**A0A0K8RGE6, Putative conserved secreted protein in Ixodes ricinus**

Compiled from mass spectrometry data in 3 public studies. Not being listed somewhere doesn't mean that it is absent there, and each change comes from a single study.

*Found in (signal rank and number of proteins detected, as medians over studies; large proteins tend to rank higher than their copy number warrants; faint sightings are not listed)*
- midgut  rank 180 of 430 (3 studies, 120 to 400)

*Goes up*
- 3 days of feeding vs unfed — midgut of adult female Ixodes ricinus ticks — 3.1x (n=3)
- 5 days of feeding vs unfed — midgut of adult female Ixodes ricinus ticks — 6.7x (n=3)
- 4 days after detachment vs unfed — midgut of adult female Ixodes ricinus ticks — 4x (n=3)
- 6 days after detachment vs unfed — midgut of adult female Ixodes ricinus ticks — 3.7x (n=3)
- 11 days after detachment vs unfed — midgut of adult female Ixodes ricinus ticks — 4.1x (n=3)